Bos taurus HTRA1 (Serine protease HTRA1)

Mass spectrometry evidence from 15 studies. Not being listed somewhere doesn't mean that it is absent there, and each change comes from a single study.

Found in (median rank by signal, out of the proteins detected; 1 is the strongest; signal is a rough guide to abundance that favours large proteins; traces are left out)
long bone | no. 34 of 90 (1 study)
Brie cheese (microbial community with Bos taurus) | no. 150 of 1400 (1 study)
embryo | no. 260 of 1700 (1 study)
kefir (microbial community with Bos taurus) | no. 130 of 390 (1 study)
cottage cheese (microbial community with Bos taurus) | no. 200 of 700 (1 study)
milk | no. 210 of 410 (2 studies, 180 to 240)
yogurt (microbial community with Bos taurus) | no. 250 of 580 (1 study)
vitreous humor | no. 390 of 1200 (1 study)
milk (Bos mutus with Bos taurus) | no. 230 of 410 (1 study)
blood serum | no. 230 of 400 (1 study)
sour cream (microbial community with Bos taurus) | no. 270 of 400 (1 study)
8-12 cell embryo | no. 700 of 1600 (1 study)
4-6 cell embryo | no. 840 of 1600 (1 study)
milk somatic cells | no. 900 of 1500 (1 study)
myoblasts | no. 1600 of 4800 (1 study)
anterior pituitary | no. 1500 of 3800 (1 study)
granulosa cells | no. 2300 of 4100 (1 study)
arcuate nucleus | no. 2500 of 4300 (1 study)

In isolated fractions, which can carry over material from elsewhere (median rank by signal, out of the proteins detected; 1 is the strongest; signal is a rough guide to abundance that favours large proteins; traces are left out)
bone, guanidine HCl extract | no. 56 of 620 (1 study)
bone, hydroxylamine extract | no. 56 of 410 (1 study)
bone, hydroxylamine extract of residue | no. 57 of 290 (1 study)
vitreous humor, extracellular vesicles | no. 120 of 970 (1 study)
articular cartilage, culture medium | no. 110 of 470 (1 study)

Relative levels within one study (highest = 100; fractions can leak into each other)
ovarian medulla decellularized extracellular matrix 100, ovarian cortex decellularized extracellular matrix 39, endometrium decellularized extracellular matrix 32, oviduct decellularized extracellular matrix 30

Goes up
blastocyst vs 8-12 cell stage — pools of 4 in vivo-developed embryos from Holstein donor cows — 3.3-fold (n=4)
conventional differentiation medium vs undifferentiated myoblasts in myoblast medium — primary bovine myoblast lines derived from skeletal muscle and expanded in culture — 2.2-fold (n=2)

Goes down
TNFα/IL-6/sIL-6R cytokines vs untreated — culture medium of knee articular cartilage explants from 1-2-week-old calves — 3.9-fold (n=3)
injury plus cytokines vs untreated — culture medium of knee articular cartilage explants from 1-2-week-old calves — 2.3-fold (n=3)
dexamethasone vs untreated — culture medium of knee articular cartilage explants from 1-2-week-old calves — 2.1-fold (n=3)
dexamethasone vs none, both after mechanical injury — culture medium of knee articular cartilage explants from 1-2-week-old calves — 2-fold (n=3)

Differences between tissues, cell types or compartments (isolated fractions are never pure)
ovarian cortex vs ovarian medulla — Bos taurus decellularized extracellular matrix — 2.1-fold lower (n=10)